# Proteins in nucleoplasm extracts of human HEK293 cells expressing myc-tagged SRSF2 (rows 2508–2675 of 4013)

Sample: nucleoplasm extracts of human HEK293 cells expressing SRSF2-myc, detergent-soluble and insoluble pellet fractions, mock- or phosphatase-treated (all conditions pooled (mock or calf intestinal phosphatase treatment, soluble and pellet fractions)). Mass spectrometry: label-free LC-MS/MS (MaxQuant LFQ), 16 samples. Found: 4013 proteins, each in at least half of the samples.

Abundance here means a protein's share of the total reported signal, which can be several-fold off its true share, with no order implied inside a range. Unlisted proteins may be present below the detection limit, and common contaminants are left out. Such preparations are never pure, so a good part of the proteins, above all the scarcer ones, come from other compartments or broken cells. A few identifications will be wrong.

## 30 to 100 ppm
AAMDC (Mth938 domain-containing protein) [Q9H7C9]: usual location: cytoplasm; ADH5 (Alcohol dehydrogenase class-3) [P11766]: usual location: cytoplasm; AK3 (GTP:AMP phosphotransferase AK3, mitochondrial) [Q9UIJ7]: usual location: mitochondrion; AKT1S1 (Proline-rich AKT1 substrate 1) [Q96B36]: usual location: cytoplasm and cytosol; ANAPC2 (Anaphase-promoting complex subunit 2) [Q9UJX6]; ANKLE2 (Ankyrin repeat and LEM domain-containing protein 2) [Q86XL3]: usual location: endoplasmic reticulum; ATF7 (Cyclic AMP-dependent transcription factor ATF-7) [P17544]: usual location: nucleus and nucleoplasm; ATF7IP (Activating transcription factor 7-interacting protein 1) [Q6VMQ6]: usual location: nucleus; AUH (Methylglutaconyl-CoA hydratase, mitochondrial) [Q13825]: usual location: mitochondrion; BLVRA (Biliverdin reductase A) [P53004]: usual location: cytoplasm and cytosol; BPNT2 (Golgi-resident adenosine 3',5'-bisphosphate 3'-phosphatase) [Q9NX62]: usual location: Golgi; BRCA1 (Breast cancer type 1 susceptibility protein) [P38398]: usual location: nucleus and chromosome; BROX (BRO1 domain-containing protein BROX) [Q5VW32]: usual location: nucleus; C19orf25 (UPF0449 protein C19orf25) [Q9UFG5]; C8orf82 (UPF0598 protein C8orf82) [Q6P1X6]; CDK5 (Cyclin-dependent kinase 5) [Q00535]: usual location: cytoplasm and nucleus; CDK5RAP1 (Mitochondrial tRNA methylthiotransferase CDK5RAP1) [Q96SZ6]: usual location: mitochondrion; CEBPZ (CCAAT/enhancer-binding protein zeta) [Q03701]: usual location: nucleus; CENPV (Centromere protein V) [Q7Z7K6]: usual location: chromosome and centromere; CETN3 (Centrin-3) [O15182]: usual location: cytoplasm and cytoskeleton.
CHLSN (Protein cholesin) [Q9BRJ6]: usual location: secreted; CHMP2A (Charged multivesicular body protein 2a) [O43633]: usual location: late endosome membrane and nucleus; CMC2 (COX assembly mitochondrial protein 2 homolog) [Q9NRP2]: usual location: mitochondrion; CNOT11 (CCR4-NOT transcription complex subunit 11) [Q9UKZ1]: usual location: cytoplasm and nucleus; CNOT2 (CCR4-NOT transcription complex subunit 2) [Q9NZN8]: usual location: cytoplasm and nucleus; CNOT9 (CCR4-NOT transcription complex subunit 9) [Q92600]: usual location: nucleus and cytoplasm; CRKL (Crk-like protein) [P46109]; CSK (Tyrosine-protein kinase CSK) [P41240]: usual location: cytoplasm and cell membrane; CTSC (Dipeptidyl peptidase 1) [P53634]: usual location: lysosome; DAXX (Death domain-associated protein 6) [Q9UER7]: usual location: cytoplasm and nucleus; DBR1 (Lariat debranching enzyme) [Q9UK59]: usual location: nucleus; DCTN4 (Dynactin subunit 4) [Q9UJW0]: usual location: cytoplasm and cytoskeleton; DDX51 (ATP-dependent RNA helicase DDX51) [Q8N8A6]: usual location: nucleus and nucleolus; DHCR24 (Delta(24)-sterol reductase) [Q15392]: usual location: endoplasmic reticulum and Golgi; DHFR (Dihydrofolate reductase) [P00374]: usual location: mitochondrion and cytoplasm; DHX33 (ATP-dependent RNA helicase DHX33) [Q9H6R0]: usual location: nucleus and nucleolus; DHX37 (Probable ATP-dependent RNA helicase DHX37) [Q8IY37]: usual location: nucleus and nucleolus; DLGAP5 (Disks large-associated protein 5) [Q15398]: usual location: nucleus and cytoplasm; DLX2/DLX5 (Homeobox protein DLX-2) [Q07687]: usual location: nucleus; DNAJC13 (DnaJ homolog subfamily C member 13) [O75165]: usual location: early endosome and early endosome membrane.
DUSP3 (Dual specificity protein phosphatase 3) [P51452]: usual location: nucleus and cytoplasm; ECHDC1 (Ethylmalonyl-CoA decarboxylase) [Q9NTX5]: usual location: cytoplasm and cytosol; EIF1B (Eukaryotic translation initiation factor 1b) [O60739]; EIF2B1 (Translation initiation factor eIF2B subunit alpha) [Q14232]: usual location: cytoplasm and cytosol; EMC10 (ER membrane protein complex subunit 10) [Q5UCC4]: usual location: endoplasmic reticulum and secreted; EXOC7 (Exocyst complex component 7) [Q9UPT5]: usual location: cytoplasm and cytosol; FAHD1 (Oxaloacetate tautomerase FAHD1, mitochondrial) [Q6P587]: usual location: mitochondrion and cytoplasm; FDFT1 (Squalene synthase) [P37268]: usual location: endoplasmic reticulum; FERMT2 (Fermitin family homolog 2) [Q96AC1]: usual location: cytoplasm and cell cortex; FKBP5 (Peptidyl-prolyl cis-trans isomerase FKBP5) [Q13451]: usual location: cytoplasm and nucleus; FOXK1 (Forkhead box protein K1) [P85037]: usual location: nucleus and cytoplasm; FOXRED1 (FAD-dependent oxidoreductase domain-containing protein 1) [Q96CU9]: usual location: mitochondrion; GID8 (Glucose-induced degradation protein 8 homolog) [Q9NWU2]: usual location: cytoplasm and nucleus; GLRX (Glutaredoxin-1) [P35754]: usual location: cytoplasm; GNL2 (Nucleolar GTP-binding protein 2) [Q13823]: usual location: nucleus and nucleolus; GOSR1 (Golgi SNAP receptor complex member 1) [O95249]: usual location: Golgi; GPATCH8 (G patch domain-containing protein 8) [Q9UKJ3]; GPR89A (Golgi pH regulator A) [B7ZAQ6]: usual location: Golgi; GPX8 (Probable glutathione peroxidase 8) [Q8TED1]: usual location: membrane; GTPBP4 (GTP-binding protein 4) [Q9BZE4]: usual location: nucleus and nucleolus.
GTPBP6 (Putative GTP-binding protein 6) [O43824]; HLTF (Helicase-like transcription factor) [Q14527]: usual location: cytoplasm and nucleus; HMGCS1 (Hydroxymethylglutaryl-CoA synthase, cytoplasmic) [Q01581]: usual location: cytoplasm; HPCAL1 (Hippocalcin-like protein 1) [P37235]: usual location: membrane; IDI1 (Isopentenyl-diphosphate Delta-isomerase 1) [Q13907]: usual location: peroxisome; IGBP1 (Immunoglobulin-binding protein 1) [P78318]: usual location: cytoplasm; ING3 (Inhibitor of growth protein 3) [Q9NXR8]: usual location: nucleus; INTS11 (Integrator complex subunit 11) [Q5TA45]: usual location: nucleus and cytoplasm; INTS9 (Integrator complex subunit 9) [Q9NV88]: usual location: nucleus and cytoplasm; IQGAP2 (Ras GTPase-activating-like protein IQGAP2) [Q13576]; ISCU (Iron-sulfur cluster assembly enzyme ISCU) [Q9H1K1]: usual location: mitochondrion and cytoplasm; ISOC1 (Isochorismatase domain-containing protein 1) [Q96CN7]; ITPA (Inosine triphosphate pyrophosphatase) [Q9BY32]: usual location: cytoplasm; ITSN1 (Intersectin-1) [Q15811]: usual location: endomembrane system and synapse; JARID2 (Protein Jumonji) [Q92833]: usual location: nucleus; KAT5 (Histone acetyltransferase KAT5) [Q92993]: usual location: nucleus and chromosome; LAMB1 (Laminin subunit beta-1) [P07942]: usual location: secreted and extracellular space; LIMA1 (LIM domain and actin-binding protein 1) [Q9UHB6]: usual location: cytoplasm and cell junction; LRRC1 (Leucine-rich repeat-containing protein 1) [Q9BTT6]: usual location: cytoplasm and membrane; LTN1 (E3 ubiquitin-protein ligase listerin) [O94822]: usual location: cytoplasm and cytosol.
MAIP1 (m-AAA protease-interacting protein 1, mitochondrial) [Q8WWC4]: usual location: mitochondrion; MARK2 (Serine/threonine-protein kinase MARK2) [Q7KZI7]: usual location: cell membrane and cytoplasm; MAT2B (Methionine adenosyltransferase 2 subunit beta) [Q9NZL9]; MATCAP2 (Putative tyrosine carboxypeptidase MATCAP2) [Q8NCT3]; MED14 (Mediator of RNA polymerase II transcription subunit 14) [O60244]: usual location: nucleus; MED22 (Mediator of RNA polymerase II transcription subunit 22) [Q15528]: usual location: nucleus; MED28 (Mediator of RNA polymerase II transcription subunit 28) [Q9H204]: usual location: nucleus and cytoplasm; MIEF1 (Mitochondrial ribosome and complex I assembly factor AltMIEF1) [L0R8F8]: usual location: mitochondrion; MORC2 (ATPase MORC2) [Q9Y6X9]: usual location: nucleus and cytoplasm; MRPS12 (Small ribosomal subunit protein uS12m) [O15235]: usual location: mitochondrion; MTAP (S-methyl-5'-thioadenosine phosphorylase) [Q13126]: usual location: cytoplasm and nucleus; MTMR1 (Phosphatidylinositol-3-phosphate phosphatase MTMR1) [Q13613]: usual location: cell membrane and cytoplasm; NCAPH (Condensin complex subunit 2) [Q15003]: usual location: nucleus and cytoplasm; NCOR1 (Nuclear receptor corepressor 1) [O75376]: usual location: nucleus; NDC80 (Kinetochore protein NDC80 homolog) [O14777]: usual location: nucleus and chromosome; NDUFA9 (NADH dehydrogenase [ubiquinone] 1 alpha subcomplex subunit 9, mitochondrial) [Q16795]: usual location: mitochondrion; NNT (NAD(P) transhydrogenase, mitochondrial) [Q13423]: usual location: mitochondrion; NOL8 (Nucleolar protein 8) [Q76FK4]: usual location: nucleus and nucleolus; NOM1 (Nucleolar MIF4G domain-containing protein 1) [Q5C9Z4]: usual location: nucleus and nucleolus; NOP16 (Nucleolar protein 16) [Q9Y3C1]: usual location: nucleus and nucleolus.
NOP53 (Ribosome biogenesis protein NOP53) [Q9NZM5]: usual location: nucleus and nucleolus; NRDC (Nardilysin) [O43847]: usual location: mitochondrion and cell projection; NSD2 (Histone-lysine N-methyltransferase NSD2) [O96028]: usual location: nucleus and chromosome; OXSR1 (Serine/threonine-protein kinase OSR1) [O95747]: usual location: cytoplasm; PACSIN3 (Protein kinase C and casein kinase substrate in neurons protein 3) [Q9UKS6]: usual location: cytoplasm and cell membrane; PAK1IP1 (p21-activated protein kinase-interacting protein 1) [Q9NWT1]: usual location: nucleus and nucleolus; PARD3 (Partitioning defective 3 homolog) [Q8TEW0]: usual location: cytoplasm and endomembrane system; PBX2 (Pre-B-cell leukemia transcription factor 2) [P40425]: usual location: nucleus; PCLAF (PCNA-associated factor) [Q15004]: usual location: nucleus and cytoplasm; PDCL3 (Phosducin-like protein 3) [Q9H2J4]: usual location: cytoplasm and perinuclear region; PECR (Peroxisomal trans-2-enoyl-CoA reductase) [Q9BY49]: usual location: peroxisome; PEX19 (Peroxisomal biogenesis factor 19) [P40855]: usual location: cytoplasm and peroxisome; PHF10 (PHD finger protein 10) [Q8WUB8]: usual location: nucleus; PIGT (GPI-anchor transamidase component PIGT) [Q969N2]: usual location: endoplasmic reticulum; PLPBP (Pyridoxal phosphate homeostasis protein) [O94903]; PNO1 (RNA-binding protein PNO1) [Q9NRX1]: usual location: nucleus and nucleolus; PPP4R2 (Serine/threonine-protein phosphatase 4 regulatory subunit 2) [Q9NY27]: usual location: cytoplasm and cytoskeleton; PRKCI (Protein kinase C iota type) [P41743]: usual location: cytoplasm and membrane; PSPH (Phosphoserine phosphatase) [P78330]: usual location: cytoplasm and cytosol; RAB5B (Ras-related protein Rab-5B) [P61020]: usual location: cell membrane and early endosome membrane.
RAMAC (RNA guanine-N7 methyltransferase activating subunit) [Q9BTL3]: usual location: nucleus; RANBP3 (Ran-binding protein 3) [Q9H6Z4]: usual location: cytoplasm and nucleus; RBM15B (Putative RNA-binding protein 15B) [Q8NDT2]: usual location: nucleus and nucleoplasm; RBM28 (RNA-binding protein 28) [Q9NW13]: usual location: nucleus and nucleolus; RBM33 (RNA-binding protein 33) [Q96EV2]: usual location: nucleus and cytoplasm; RBMX2 (RNA-binding motif protein, X-linked 2) [Q9Y388]: usual location: nucleus; RCOR3 (REST corepressor 3) [Q9P2K3]: usual location: nucleus; RRP15 (RRP15-like protein) [Q9Y3B9]; RSU1 (Ras suppressor protein 1) [Q15404]; SEC31A (Protein transport protein Sec31A) [O94979]: usual location: cytoplasm and cytoplasmic vesicle; SEL1L (Protein sel-1 homolog 1) [Q9UBV2]: usual location: endoplasmic reticulum; SETD2 (Histone-lysine N-methyltransferase SETD2) [Q9BYW2]: usual location: nucleus and chromosome; SHTN1 (Shootin-1) [A0MZ66]: usual location: perikaryon and cell projection; SLIT2 (Slit homolog 2 protein) [O94813]: usual location: secreted; SMC5 (Structural maintenance of chromosomes protein 5) [Q8IY18]: usual location: nucleus and chromosome; SNAP23 (Synaptosomal-associated protein 23) [O00161]: usual location: cell membrane and synapse; SPAG9 (C-Jun-amino-terminal kinase-interacting protein 4) [O60271]: usual location: cytoplasm and perinuclear region; SS18 (Protein SSXT) [Q15532]: usual location: nucleus; STX4 (Syntaxin-4) [Q12846]: usual location: cell membrane and cell projection; STXBP2 (Syntaxin-binding protein 2) [Q15833].
SURF6 (Surfeit locus protein 6) [O75683]: usual location: nucleus and nucleoplasm; TADA2B (Transcriptional adapter 2-beta) [Q86TJ2]: usual location: nucleus; TAOK1 (Serine/threonine-protein kinase TAO1) [Q7L7X3]: usual location: cytoplasm; TIMM10B (Mitochondrial import inner membrane translocase subunit Tim10 B) [Q9Y5J6]: usual location: mitochondrion; TMEM106B (Transmembrane protein 106B) [Q9NUM4]: usual location: late endosome membrane and lysosome; TMX4 (Thioredoxin-related transmembrane protein 4) [Q9H1E5]: usual location: nucleus and endoplasmic reticulum; TNKS1BP1 (182 kDa tankyrase-1-binding protein) [Q9C0C2]: usual location: nucleus and cytoplasm; TOM1 (Target of Myb1 membrane trafficking protein) [O60784]: usual location: cytoplasm and endosome membrane; TRIM33 (E3 ubiquitin-protein ligase TRIM33) [Q9UPN9]: usual location: nucleus; TRIP6 (Thyroid receptor-interacting protein 6) [Q15654]: usual location: cytoplasm and cytoskeleton; TRMT61B (tRNA (adenine(58)-N(1))-methyltransferase, mitochondrial) [Q9BVS5]: usual location: mitochondrion; TSPYL1 (Testis-specific Y-encoded-like protein 1) [Q9H0U9]: usual location: nucleus and nucleolus; TTF2 (Transcription termination factor 2) [Q9UNY4]: usual location: cytoplasm and nucleus; URB2 (Unhealthy ribosome biogenesis protein 2 homolog) [Q14146]: usual location: nucleus and nucleolus; USP16 (Ubiquitin carboxyl-terminal hydrolase 16) [Q9Y5T5]: usual location: nucleus and cytoplasm; USP22 (Ubiquitin carboxyl-terminal hydrolase 22) [Q9UPT9]: usual location: nucleus and cytoplasm; USP9X (Ubiquitin carboxyl-terminal hydrolase 9X) [Q93008]: usual location: cytoplasm and cytosol; VAMP8 (Vesicle-associated membrane protein 8) [Q9BV40]: usual location: lysosome and early endosome membrane; VPS11 (Vacuolar protein sorting-associated protein 11 homolog) [Q9H270]: usual location: endosome and late endosome membrane; VPS33A (Vacuolar protein sorting-associated protein 33A) [Q96AX1]: usual location: cytoplasmic vesicle and late endosome membrane.
WDFY1 (WD repeat and FYVE domain-containing protein 1) [Q8IWB7]: usual location: early endosome; WDR26 (WD repeat-containing protein 26) [Q9H7D7]: usual location: cytoplasm and nucleus; YES1 (Tyrosine-protein kinase Yes) [P07947]: usual location: cell membrane and cytoplasm; YY1 (Transcriptional repressor protein YY1) [P25490]: usual location: nucleus; ZHX1 (Zinc fingers and homeoboxes protein 1) [Q9UKY1]: usual location: nucleus; ZNF318 (Zinc finger protein 318) [Q5VUA4]: usual location: nucleus; ZNF384 (Zinc finger protein 384) [Q8TF68]: usual location: nucleus; ZNF512 (Zinc finger protein 512) [Q96ME7]: usual location: nucleus.